**Atxn1l – Ataxin 1 like in Rattus norvegicus**

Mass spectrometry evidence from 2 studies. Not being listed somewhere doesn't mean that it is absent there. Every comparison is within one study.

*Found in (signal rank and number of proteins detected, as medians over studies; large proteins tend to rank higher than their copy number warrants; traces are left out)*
NR8383 cells  no. 1800 of 6000 (1 study)
INS-1E cells  no. 2900 of 10000 (1 study)

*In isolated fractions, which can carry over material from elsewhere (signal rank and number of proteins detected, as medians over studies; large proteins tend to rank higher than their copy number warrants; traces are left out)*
INS-1E cells, membranes  no. 2400 of 9300 (1 study)

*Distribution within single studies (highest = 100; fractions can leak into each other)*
fractions of INS-1E cells: cytoplasm 100, membranes 97, whole 83, nucleus 44

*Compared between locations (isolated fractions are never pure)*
nucleus vs total lysate, in Rattus norvegicus INS-1E cells: 2x lower (n=3)